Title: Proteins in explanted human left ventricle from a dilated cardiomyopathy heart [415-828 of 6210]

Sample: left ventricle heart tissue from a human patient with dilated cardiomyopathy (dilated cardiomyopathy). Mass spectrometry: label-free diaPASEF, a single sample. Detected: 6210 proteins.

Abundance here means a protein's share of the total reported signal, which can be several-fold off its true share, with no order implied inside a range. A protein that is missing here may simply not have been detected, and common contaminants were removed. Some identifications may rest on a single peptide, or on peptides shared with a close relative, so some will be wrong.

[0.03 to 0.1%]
Palmitoyl-protein thioesterase ABHD10, mitochondrial (ABHD10) [Q9NUJ1]; Cytoplasmic aconitate hydratase (ACO1) [P21399]; Acyl-coenzyme A thioesterase 1 (ACOT1) [Q86TX2]; Acyl-coenzyme A thioesterase 13 (ACOT13) [Q9NPJ3]; Acetyl-coenzyme A synthetase 2-like, mitochondrial (ACSS1) [Q9NUB1]; Hydroxyacid-oxoacid transhydrogenase, mitochondrial (ADHFE1) [Q8IWW8]; Adenylosuccinate synthetase isozyme 1 (ADSS1) [Q8N142]; Glycogen debranching enzyme (AGL) [P35573]; Aflatoxin B1 aldehyde reductase member 2 (AKR7A2) [O43488]; Retinal dehydrogenase 2 (ALDH1A2/ALDH1A1/ALDH2/…) [O94788]; Delta-1-pyrroline-5-carboxylate dehydrogenase, mitochondrial (ALDH4A1) [P30038]; Methylmalonate-semialdehyde/malonate-semialdehyde dehydrogenase [acylating], mitochondrial (ALDH6A1) [Q02252]; Alpha-aminoadipic semialdehyde dehydrogenase (ALDH7A1) [P49419]; Fructose-bisphosphate aldolase C (ALDOC) [P09972]; Acidic leucine-rich nuclear phosphoprotein 32 family member A (ANP32A) [P39687]; Annexin A1 (ANXA1) [P04083]; Annexin A11 (ANXA11) [P50995]; Apolipoprotein B-100 (APOB) [P04114]; C->U-editing enzyme APOBEC-2 (APOBEC2) [Q9Y235]; MICOS complex subunit MIC26 (APOO) [Q9BUR5].
Plasma membrane calcium-transporting ATPase 1 (ATP2B1/ATP2B4) [P20020]; BAG family molecular chaperone regulator 3 (BAG3) [O95817]; Barrier-to-autointegration factor (BANF1) [O75531]; Branched-chain-amino-acid aminotransferase, mitochondrial (BCAT2) [O15382]; D-beta-hydroxybutyrate dehydrogenase, mitochondrial (BDH1) [Q02338]; Flavin reductase (NADPH) (BLVRB) [P30043]; Basigin (BSG) [P35613]; eIF5-mimic protein 1 (BZW2) [Q9Y6E2]; Carbonic anhydrase 1 (CA1) [P00915]; Calcium/calmodulin-dependent protein kinase type II subunit delta (CAMK2D) [Q13557]; F-actin-capping protein subunit alpha-2 (CAPZA2/CAPZA1) [P47755]; F-actin-capping protein subunit beta (CAPZB) [P47756]; Calsequestrin-2 (CASQ2) [O14958]; Caveolin-3 (CAV3/CAV1) [P56539]; Caveolae-associated protein 4 (CAVIN4) [Q5BKX8]; Hematopoietic progenitor cell antigen CD34 (CD34) [P28906]; Platelet glycoprotein 4 (CD36) [P16671]; Cadherin-13 (CDH13) [P55290]; COX assembly mitochondrial protein homolog (CMC1) [Q7Z7K0]; UMP-CMP kinase (CMPK1) [P30085].
Collagen alpha-1(XIV) chain (COL14A1) [Q05707]; Collagen alpha-1(XV) chain (COL15A1) [P39059]; Collagen alpha-1(XVIII) chain (COL18A1) [P39060]; Collagen alpha-1(III) chain (COL3A1) [P02461]; Collagen alpha-1(IV) chain (COL4A1) [P02462]; Collagen alpha-1(V) chain (COL5A1) [P20908]; Ubiquinone biosynthesis O-methyltransferase, mitochondrial (COQ3) [Q9NZJ6]; 2-methoxy-6-polyprenyl-1,4-benzoquinol methylase, mitochondrial (COQ5) [Q5HYK3]; Ubiquinone biosynthesis monooxygenase COQ6, mitochondrial (COQ6) [Q9Y2Z9]; Cytochrome c oxidase subunit 5B, mitochondrial (COX5B) [P10606]; Ceruloplasmin (CP) [P00450]; Copine-3 (CPNE3/CPNE2) [O75131]; Serine/threonine-protein phosphatase CPPED1 (CPPED1) [Q9BRF8]; Carnitine O-palmitoyltransferase 2, mitochondrial (CPT2) [P23786]; Carnitine O-acetyltransferase (CRAT) [P43155]; Cysteine and glycine-rich protein 3 (CSRP3) [P50461]; Cystatin-B (CSTB) [P04080]; Catenin alpha-1 (CTNNA1) [P35221]; Catenin alpha-2 (CTNNA2/CTNNA1) [P26232]; Catenin alpha-3 (CTNNA3) [Q9UI47].
Cathepsin B (CTSB) [P07858]; Dystroglycan 1 (DAG1) [Q14118]; Lipoamide acyltransferase component of branched-chain alpha-keto acid dehydrogenase complex, mitochondrial (DBT) [P11182]; Dynactin subunit 2 (DCTN2) [Q13561]; N(G),N(G)-dimethylarginine dimethylaminohydrolase 1 (DDAH1) [O94760]; ATP-dependent RNA helicase DDX1 (DDX1) [Q92499]; ATP-dependent RNA helicase DDX39A (DDX39A/DDX39B) [O00148]; Distal membrane-arm assembly complex protein 1 (DMAC1) [Q96GE9]; Dihydropyrimidinase-related protein 2 (DPYSL2) [Q16555]; Dihydropyrimidinase-related protein 3 (DPYSL3) [Q14195]; Destrin (DSTN) [P60981]; Dual specificity protein phosphatase 3 (DUSP3) [P51452]; Cytoplasmic dynein 1 heavy chain 1 (DYNC1H1) [Q14204]; Dynein light chain 2, cytoplasmic (DYNLL2) [Q96FJ2]; Dysferlin (DYSF) [O75923]; EH domain-containing protein 4 (EHD4) [Q9H223]; Eukaryotic initiation factor 4A-I (EIF4A1/EIF4A2) [P60842]; Elongin-C (ELOC) [Q15369]; Coagulation factor XIII A chain (F13A1) [P00488]; Oxaloacetate tautomerase FAHD1, mitochondrial (FAHD1) [Q6P587].
Phenylalanine--tRNA ligase beta subunit (FARSB) [Q9NSD9]; FAST kinase domain-containing protein 1, mitochondrial (FASTKD1) [Q53R41]; Fibrinogen alpha chain (FGA) [P02671]; Fibrinogen beta chain (FGB) [P02675]; Fibrinogen gamma chain (FGG) [P02679]; Fibronectin (FN1) [P02751]; Fructosamine-3-kinase (FN3K) [Q9H479]; Protein furry homolog (FRY) [Q5TBA9]; FUN14 domain-containing protein 2 (FUNDC2) [Q9BWH2]; Phospholemman (FXYD1) [O00168]; Neutral alpha-glucosidase AB (GANAB) [Q14697]; Rab GDP dissociation inhibitor beta (GDI2) [P50395]; Gap junction alpha-1 protein (GJA1) [P17302]; Glyoxylate reductase/hydroxypyruvate reductase (GRHPR) [Q9UBQ7]; Glutathione reductase, mitochondrial (GSR) [P00390]; Glutathione S-transferase Mu 3 (GSTM3) [P21266]; Glutathione S-transferase theta-2 (GSTT2/GSTT2B) [P0CG29]; Histone H1.10 (H1-10) [Q92522]; Heme-binding protein 1 (HEBP1) [Q9NRV9]; Protein-cysteine N-palmitoyltransferase HHAT-like protein (HHATL) [Q9HCP6].
HIG1 domain family member 1A, mitochondrial (HIGD1A) [Q9Y241]; Heterogeneous nuclear ribonucleoproteins C1/C2 (HNRNPC) [P07910]; Heterogeneous nuclear ribonucleoprotein D0 (HNRNPD) [Q14103]; Heterogeneous nuclear ribonucleoprotein H (HNRNPH1/HNRNPH2) [P31943]; Heterogeneous nuclear ribonucleoprotein L (HNRNPL) [P14866]; Heterogeneous nuclear ribonucleoprotein M (HNRNPM) [P52272]; Endoplasmin (HSP90B1) [P14625]; Heat shock-related 70 kDa protein 2 (HSPA2) [P54652]; Heat shock protein beta-2 (HSPB2) [Q16082]; Isocitrate dehydrogenase [NAD] subunit beta, mitochondrial (IDH3B) [O43837]; Scaffold protein ILK (ILK) [Q13418]; Isochorismatase domain-containing protein 2 (ISOC2) [Q96AB3]; Integrin beta-1 (ITGB1) [P05556]; Inter-alpha-trypsin inhibitor heavy chain H2 (ITIH2) [P19823]; Isovaleryl-CoA dehydrogenase, mitochondrial (IVD) [P26440]; Junction plakoglobin (JUP) [P14923]; BTB/POZ domain-containing protein KCTD12 (KCTD12) [Q96CX2]; Importin subunit beta-1 (KPNB1) [Q14974]; Laminin subunit alpha-4 (LAMA4) [Q16363]; Cytosol aminopeptidase (LAP3) [P28838].
Galectin-3 (LGALS3) [P17931]; Lamin-B2 (LMNB2) [Q03252]; Lysophospholipase-like protein 1 (LYPLAL1) [Q5VWZ2]; Core histone macro-H2A.1 (MACROH2A1) [O75367]; Amine oxidase [flavin-containing] A (MAOA) [P21397]; Amine oxidase [flavin-containing] B (MAOB) [P27338]; Mitogen-activated protein kinase kinase kinase 20 (MAP3K20) [Q9NYL2]; Mitogen-activated protein kinase 1 (MAPK1) [P28482]; Methylcrotonoyl-CoA carboxylase beta chain, mitochondrial (MCCC2) [Q9HCC0]; Malonyl-CoA decarboxylase, mitochondrial (MLYCD) [O95822]; Corrinoid adenosyltransferase MMAB (MMAB) [Q96EY8]; Mitochondrial pyruvate carrier 2 (MPC2) [O95563]; Moesin (MSN/RDX) [P26038]; Cytochrome c oxidase subunit 1 (MT-CO1) [P00395]; Cytochrome b (MT-CYB) [P00156]; NADH-ubiquinone oxidoreductase chain 1 (MT-ND1) [P03886]; Mitochondrial carrier homolog 2 (MTCH2) [Q9Y6C9]; Metaxin-2 (MTX2) [O75431]; Putative uncharacterized protein MYH16 (MYH16) [Q9H6N6]; Myosin light polypeptide 6 (MYL6) [P60660].
Unconventional myosin-Ic (MYO1C) [O00159]; Nascent polypeptide-associated complex subunit alpha, muscle-specific form (NACA) [E9PAV3]; Nuclear receptor corepressor 1 (NCOR1) [O75376]; Protein NDRG2 (NDRG2) [Q9UN36]; NADH dehydrogenase [ubiquinone] 1 alpha subcomplex subunit 2 (NDUFA2) [O43678]; NADH dehydrogenase [ubiquinone] 1 alpha subcomplex subunit 7 (NDUFA7) [O95182]; NADH dehydrogenase [ubiquinone] 1 beta subcomplex subunit 3 (NDUFB3) [O43676]; NADH dehydrogenase [ubiquinone] 1 beta subcomplex subunit 4 (NDUFB4) [O95168]; NADH dehydrogenase [ubiquinone] 1 subunit C2 (NDUFC2) [O95298]; NADH dehydrogenase [ubiquinone] iron-sulfur protein 5 (NDUFS5) [O43920]; Neurofilament light polypeptide (NEFL/NEFM/VIM/…) [P07196]; Nexilin (NEXN) [Q0ZGT2]; Protein Niban 1 (NIBAN1) [Q9BZQ8]; Nidogen-1 (NID1) [P14543]; Nidogen-2 (NID2) [Q14112]; Nucleoside diphosphate kinase B (NME2) [P22392]; Nebulin-related-anchoring protein (NRAP) [Q86VF7]; OCIA domain-containing protein 1 (OCIAD1) [Q9NX40]; Alpha-1-acid glycoprotein 1 (ORM1/ORM2) [P02763]; Proliferation-associated protein 2G4 (PA2G4) [Q9UQ80].
Palmdelphin (PALMD) [Q9NP74]; PDZ and LIM domain protein 3 (PDLIM3) [Q53GG5]; 6-phosphogluconolactonase (PGLS) [O95336]; Phosphorylated adapter RNA export protein (PHAX) [Q9H814]; Prohibitin 1 (PHB1) [P35232]; 14 kDa phosphohistidine phosphatase (PHPT1) [Q9NRX4]; Periostin (POSTN) [Q15063]; Peptidyl-prolyl cis-trans isomerase F, mitochondrial (PPIF) [P30405]; Protein phosphatase 1 regulatory subunit 12B (PPP1R12B) [O60237]; Lysosomal Pro-X carboxypeptidase (PRCP) [P42785]; cAMP-dependent protein kinase catalytic subunit alpha (PRKACA) [P17612]; Glucosidase 2 subunit beta (PRKCSH) [P14314]; Prostaglandin-H2 D-isomerase (PTGDS) [P41222]; Prostaglandin E synthase 2 (PTGES2) [Q9H7Z7]; Transcriptional activator protein Pur-alpha (PURA) [Q00577]; Ras-related protein Rab-10 (RAB10) [P61026]; Ras-related protein Rab-11B (RAB11B) [Q15907]; Ras-related protein Rab-13 (RAB13/RAB15/RAB8A/…) [P51153]; Ras-related protein Rab-7a (RAB7A) [P51149]; GTP-binding nuclear protein Ran (RAN) [P62826].
Receptor expression-enhancing protein 5 (REEP5) [Q00765]; Large ribosomal subunit protein eL15 (RPL15) [P61313]; Large ribosomal subunit protein eL21 (RPL21) [P46778]; Large ribosomal subunit protein uL14 (RPL23) [P62829]; Large ribosomal subunit protein eL27 (RPL27) [P61353]; Large ribosomal subunit protein eL28 (RPL28) [P46779]; Large ribosomal subunit protein eL32 (RPL32) [P62910]; Large ribosomal subunit protein uL4 (RPL4) [P36578]; Large ribosomal subunit protein uL18 (RPL5) [P46777]; Large ribosomal subunit protein uL30 (RPL7) [P18124]; Large ribosomal subunit protein eL8 (RPL7A) [P62424]; Large ribosomal subunit protein uL10 (RPLP0) [P05388]; Dolichyl-diphosphooligosaccharide--protein glycosyltransferase subunit 1 (RPN1) [P04843]; Small ribosomal subunit protein eS12 (RPS12) [P25398]; Small ribosomal subunit protein uS10 (RPS20) [P60866]; Small ribosomal subunit protein eS24 (RPS24) [P62847]; Small ribosomal subunit protein eS28 (RPS28) [P62857]; Small ribosomal subunit protein uS14 (RPS29) [P62273]; Small ribosomal subunit protein eS4, Y isoform 1 (RPS4Y1/RPS4X) [P22090]; Small ribosomal subunit protein eS6 (RPS6) [P62753].
Ras suppressor protein 1 (RSU1) [Q15404]; RNA transcription, translation and transport factor protein (RTRAF) [Q9Y224]; Ryanodine receptor 2 (RYR2) [Q92736]; Protein S100-A10 (S100A10) [P60903]; Small COPII coat GTPase SAR1A (SAR1A/SAR1B) [Q9NR31]; Protein SCO1 homolog, mitochondrial (SCO1) [O75880]; Succinate dehydrogenase [ubiquinone] cytochrome b small subunit, mitochondrial (SDHD) [O14521]; Septin-7 (SEPTIN7) [Q16181]; Delta-sarcoglycan (SGCD) [Q92629]; Serine/threonine-protein kinase SIK2 (SIK2) [Q9H0K1]; Long-chain fatty acid transport protein 6 (SLC27A6) [Q9Y2P4]; Superoxide dismutase [Cu-Zn] (SOD1) [P00441]; C-Jun-amino-terminal kinase-interacting protein 4 (SPAG9) [O60271]; Heterogeneous nuclear ribonucleoprotein Q (SYNCRIP) [O60506]; Synaptopodin 2-like protein (SYNPO2L) [Q9H987]; Transferrin receptor protein 1 (TFRC) [P02786]; Thrombospondin-4 (THBS4) [P35443]; Mitochondrial import inner membrane translocase subunit TIM44 (TIMM44) [O43615]; Talin-1 (TLN1/TLN2) [Q9Y490]; Transmembrane emp24 domain-containing protein 10 (TMED10) [P49755].
Transmembrane emp24 domain-containing protein 9 (TMED9) [Q9BVK6]; Transmembrane protein 126A (TMEM126A) [Q9H061]; Transmembrane protein 14C (TMEM14C) [Q9P0S9]; Transmembrane protein 65 (TMEM65) [Q6PI78]; Translationally-controlled tumor protein (TPT1) [P13693]; Tripartite motif-containing protein 54 (TRIM54/TRIM55) [Q9BYV2]; Transthyretin (TTR) [P02766]; Tubulin beta-2A chain (TUBB2A/TUBB2B) [Q13885]; Ubiquitin-conjugating enzyme E2 L3 (UBE2L3) [P68036]; UTP--glucose-1-phosphate uridylyltransferase (UGP2) [Q16851]; Cytochrome b-c1 complex subunit 6, mitochondrial (UQCRH) [P07919]; Ubiquitin carboxyl-terminal hydrolase 14 (USP14) [P54578]; Vesicle-associated membrane protein-associated protein B/C (VAPB/VAPA) [O95292]; Non-selective voltage-gated ion channel VDAC3 (VDAC3) [Q9Y277]; Tryptophan--tRNA ligase, cytoplasmic (WARS1) [P23381]; WD repeat-containing protein 1 (WDR1) [O75083]; Xin actin-binding repeat-containing protein 2 (XIRP2) [A4UGR9]; Y-box-binding protein 1 (YBX1) [P67809]; Y-box-binding protein 3 (YBX3/YBX1) [P16989].

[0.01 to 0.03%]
4-aminobutyrate aminotransferase, mitochondrial (ABAT) [P80404]; sn-1-specific diacylglycerol lipase ABHD11 (ABHD11) [Q8NFV4]; 3-ketoacyl-CoA thiolase, peroxisomal (ACAA1) [P09110]; Alpha-centractin (ACTR1A) [P61163]; Adenosylhomocysteinase (AHCY) [P23526]; Adenylate kinase 2, mitochondrial (AK2) [P54819]; Succinate-semialdehyde dehydrogenase, mitochondrial (ALDH5A1) [P51649]; Aminomethyltransferase, mitochondrial (AMT) [P48728]; Ankyrin-2 (ANK2/ANK3) [Q01484]; Ankyrin-3 (ANK3) [Q12955]; Ankyrin repeat domain-containing protein 2 (ANKRD2) [Q9GZV1]; Annexin A7 (ANXA7) [P20073]; Amine oxidase [copper-containing] 3 (AOC3) [Q16853]; AP-2 complex subunit beta (AP2B1) [P63010]; MICOS complex subunit MIC27 (APOOL) [Q6UXV4]; Rho GTPase-activating protein 1 (ARHGAP1) [Q07960]; Actin-related protein 2/3 complex subunit 2 (ARPC2) [O15144]; Asporin (ASPN) [Q9BXN1]; Outer mitochondrial transmembrane helix translocase (ATAD1) [Q8NBU5]; Sodium/potassium-transporting ATPase subunit alpha-3 (ATP1A3) [P13637]; Plasma membrane calcium-transporting ATPase 4 (ATP2B4) [P23634]; ATP synthase mitochondrial F1 complex assembly factor 1 (ATPAF1) [Q5TC12]; Biliverdin reductase A (BLVRA) [P53004]; Voltage-dependent calcium channel subunit alpha-2/delta-1 (CACNA2D1) [P54289]; Caldesmon (CALD1) [Q05682]; Cullin-associated NEDD8-dissociated protein 1 (CAND1) [Q86VP6].
Adenylyl cyclase-associated protein 2 (CAP2) [P40123]; T-complex protein 1 subunit gamma (CCT3) [P49368]; Cadherin-24 (CDH24) [Q86UP0]; Chloride intracellular channel protein 4 (CLIC4) [Q9Y696]; Clusterin (CLU) [P10909]; Carboxymethylenebutenolidase homolog (CMBL) [Q96DG6]; Cytochrome c oxidase assembly factor 3 homolog, mitochondrial (COA3) [Q9Y2R0]; COMM domain-containing protein 1 (COMMD1) [Q8N668]; Catechol O-methyltransferase (COMT) [P21964]; Casein kinase II subunit alpha (CSNK2A1) [P68400]; Protein CutA (CUTA) [O60888]; Putative hydrolase DDAH2 (DDAH2) [O95865]; Dynamin-1-like protein (DNM1L) [O00429]; Dynamin-2 (DNM2) [P50570]; Aspartyl aminopeptidase (DNPEP) [Q9ULA0]; Elongation factor 1-beta (EEF1B2) [P24534]; Elongation factor 1-gamma (EEF1G) [P26641]; Eukaryotic translation initiation factor 3 subunit B (EIF3B) [P55884]; Eukaryotic translation initiation factor 5A-1 (EIF5A) [P63241]; Emerin (EMD) [P50402]; RNA-binding protein EWS (EWSR1) [Q01844]; Fatty acid-binding protein 5 (FABP5) [Q01469]; Oxaloacetate tautomerase FAHD2B, mitochondrial (FAHD2B/FAHD2A) [Q6P2I3]; Protein FAM210A (FAM210A) [Q96ND0]; Fibulin-1 (FBLN1) [P23142]; Peptidyl-prolyl cis-trans isomerase FKBP3 (FKBP3) [Q00688].
Protein FMC1 homolog (FMC1) [Q96HJ9]; Glutamine--fructose-6-phosphate aminotransferase [isomerizing] 1 (GFPT1) [Q06210]; Guanine nucleotide-binding protein G(I)/G(S)/G(T) subunit beta-1 (GNB1/GNB2/GNB4) [P62873]; Glycerol-3-phosphate dehydrogenase 1-like protein (GPD1L) [Q8N335]; GrpE protein homolog 1, mitochondrial (GRPEL1) [Q9HAV7]; Glutathione S-transferase theta-1 (GSTT1) [P30711]; Histone H1.0 (H1-0) [P07305]; Histone H1.5 (H1-5) [P16401]; Haloacid dehalogenase-like hydrolase domain-containing protein 2 (HDHD2) [Q9H0R4]; 3-hydroxyisobutyryl-CoA hydrolase, mitochondrial (HIBCH) [Q6NVY1]; HLA class I histocompatibility antigen, A alpha chain (HLA-A) [P04439]; High mobility group protein B2 (HMGB2) [P26583]; Heterogeneous nuclear ribonucleoprotein D-like (HNRNPDL/HNRNPD) [O14979]; Heterogeneous nuclear ribonucleoprotein U (HNRNPU) [Q00839]; Isoleucine--tRNA ligase, mitochondrial (IARS2) [Q9NSE4]; Isocitrate dehydrogenase [NAD] subunit gamma, mitochondrial (IDH3G) [P51553]; Cation-independent mannose-6-phosphate receptor (IGF2R) [P11717]; Immunoglobulin heavy constant alpha 1 (IGHA1) [P01876]; Immunoglobulin heavy constant gamma 3 (IGHG3) [P01860]; Immunoglobulin heavy variable 3-9 (IGHV3-9/IGHV3-43D) [P01782]; Interleukin enhancer-binding factor 3 (ILF3) [Q12906]; 2-hydroxyacyl-CoA lyase 2 (ILVBL) [A1L0T0]; KH domain-containing, RNA-binding, signal transduction-associated protein 1 (KHDRBS1) [Q07666]; Lamin-B1 (LMNB1) [P20700]; LIM domain only protein 7 (LMO7) [Q8WWI1]; Lon protease homolog, mitochondrial (LONP1) [P36776].
Lipoma-preferred partner (LPP) [Q93052]; ADP-ribose glycohydrolase MACROD1 (MACROD1) [Q9BQ69]; Microtubule-associated protein RP/EB family member 1 (MAPRE1) [Q15691]; Cell surface glycoprotein MUC18 (MCAM) [P43121]; NAD-dependent malic enzyme, mitochondrial (ME2) [P23368]; Methylmalonyl-CoA mutase, mitochondrial (MMUT) [P22033]; Matrix-remodeling-associated protein 7 (MXRA7) [P84157]; Myosin-10 (MYH10) [P35580]; Myosin regulatory light chain 12B (MYL12B/MYL12A) [O14950]; Neural cell adhesion molecule 1 (NCAM1) [P13591]; Neutral cholesterol ester hydrolase 1 (NCEH1) [Q6PIU2]; NHL repeat-containing protein 2 (NHLRC2) [Q8NBF2]; Protein NipSnap homolog 1 (NIPSNAP1) [Q9BPW8]; Nucleophosmin (NPM1) [P06748]; NSFL1 cofactor p47 (NSFL1C) [Q9UNZ2]; Iron-sulfur cluster transfer protein NUBPL (NUBPL) [Q8TB37]; Obscurin (OBSCN) [Q5VST9]; Mimecan (OGN) [P20774]; Protein kinase C and casein kinase substrate in neurons protein 3 (PACSIN3) [Q9UKS6]; Platelet-activating factor acetylhydrolase IB subunit beta (PAFAH1B1) [P43034]; Platelet-activating factor acetylhydrolase IB subunit alpha2 (PAFAH1B2) [P68402]; Poly(rC)-binding protein 1 (PCBP1/PCBP2) [Q15365]; Programmed cell death 6-interacting protein (PDCD6IP) [Q8WUM4]; Protein disulfide-isomerase A6 (PDIA6) [Q15084]; [Pyruvate dehydrogenase (acetyl-transferring)] kinase isozyme 1, mitochondrial (PDK1) [Q15118]; 6-phosphofructo-2-kinase/fructose-2,6-bisphosphatase 2 (PFKFB2) [O60825].
Presequence protease, mitochondrial (PITRM1) [Q5JRX3]; Myelin proteolipid protein (PLP1) [P60201]; Mitochondrial-processing peptidase subunit alpha (PMPCA) [Q10713]; Mitochondrial-processing peptidase subunit beta (PMPCB) [O75439]; Popeye domain-containing protein 2 (POPDC2) [Q9HBU9]; Serine/threonine-protein phosphatase PP1-beta catalytic subunit (PPP1CB) [P62140]; Protein phosphatase 1 regulatory subunit 12C (PPP1R12C) [Q9BZL4]; 5'-AMP-activated protein kinase catalytic subunit alpha-2 (PRKAA2) [P54646]; 5'-AMP-activated protein kinase subunit beta-2 (PRKAB2) [O43741]; Peroxiredoxin-like 2A (PRXL2A) [Q9BRX8]; 26S proteasome regulatory subunit 8 (PSMC5) [P62195]; 26S proteasome non-ATPase regulatory subunit 3 (PSMD3) [O43242]; 26S proteasome non-ATPase regulatory subunit 6 (PSMD6) [Q15008]; Proteasome activator complex subunit 1 (PSME1) [Q06323]; Polypyrimidine tract-binding protein 1 (PTBP1) [P26599]; Ras-related protein Rab-15 (RAB15) [P59190]; Ras-related protein Rab-1B (RAB1B) [Q9H0U4]; Ras-related protein Rab-5B (RAB5B) [P61020]; Retinol-binding protein 4 (RBP4) [P02753]; Ribonuclease inhibitor (RNH1) [P13489]; Large ribosomal subunit protein eL14 (RPL14) [P50914]; Large ribosomal subunit protein uL22 (RPL17) [P18621]; Large ribosomal subunit protein eL19 (RPL19) [P84098]; Large ribosomal subunit protein uL29 (RPL35) [P42766]; Large ribosomal subunit protein uL2 (RPL8) [P62917]; Large ribosomal subunit protein P1 (RPLP1) [P05386].
Small ribosomal subunit protein uS17 (RPS11) [P62280]; Small ribosomal subunit protein uS15 (RPS13) [P62277]; Small ribosomal subunit protein uS11 (RPS14) [P62263]; Small ribosomal subunit protein uS8 (RPS15A) [P62244]; Small ribosomal subunit protein eS19 (RPS19) [P39019]; Small ribosomal subunit protein uS12 (RPS23) [P62266]; Small ribosomal subunit protein eS27 (RPS27) [P42677]; Small ribosomal subunit protein eS1 (RPS3A) [P61247]; Small ribosomal subunit protein uS7 (RPS5) [P46782]; Small ribosomal subunit protein eS8 (RPS8) [P62241]; Ras-related protein R-Ras (RRAS/RRAS2) [P10301]; Reticulon-4 (RTN4) [Q9NQC3]; Ryanodine receptor 1 (RYR1/RYR2) [P21817]; Serine--tRNA ligase, cytoplasmic (SARS1) [P49591]; Methanethiol oxidase (SELENBP1) [Q13228]; Selenoprotein W (SELENOW) [P63302]; Septin-6 (SEPTIN6/SEPTIN11) [Q14141]; Antithrombin-III (SERPINC1) [P01008]; Gamma-sarcoglycan (SGCG) [Q13326]; Monocarboxylate transporter 1 (SLC16A1) [P53985]; Electrogenic aspartate/glutamate antiporter SLC25A13, mitochondrial (SLC25A13) [Q9UJS0]; Sodium/calcium exchanger 1 (SLC8A1) [P32418]; SPARC (SPARC) [P09486]; Signal recognition particle 14 kDa protein (SRP14) [P37108]; Serine/arginine-rich splicing factor 1 (SRSF1) [Q07955]; Stomatin (STOM) [P27105].
Stomatin-like protein 2, mitochondrial (STOML2) [Q9UJZ1]; Sulfite oxidase, mitochondrial (SUOX) [P51687]; Synaptotagmin-1 (SYT1) [P21579]; Talin-2 (TLN2) [Q9Y4G6]; Voltage-gated monoatomic cation channel TMEM109 (TMEM109) [Q9BVC6]; Target of Myb1 membrane trafficking protein (TOM1) [O60784]; Heat shock protein 75 kDa, mitochondrial (TRAP1) [Q12931]; Elongation factor Ts, mitochondrial (TSFM) [P43897]; Tubulin alpha-8 chain (TUBA8) [Q9NY65]; Tubulin beta-6 chain (TUBB6) [Q9BUF5]; Thioredoxin reductase 2, mitochondrial (TXNRD2) [Q9NNW7]; Splicing factor U2AF 35 kDa subunit (U2AF1) [Q01081]; SUMO-conjugating enzyme UBC9 (UBE2I) [P63279]; Ubiquitin-conjugating enzyme E2 variant 1 (UBE2V1/UBE2V2) [Q13404]; Protein unc-45 homolog B (UNC45B) [Q8IWX7]; Cytochrome b-c1 complex subunit 9 (UQCR10) [Q9UDW1]; Vesicle-associated membrane protein 2 (VAMP2/VAMP3) [P63027]; Synaptic vesicle membrane protein VAT-1 homolog (VAT1) [Q99536]; 14-3-3 protein beta/alpha (YWHAB) [P31946].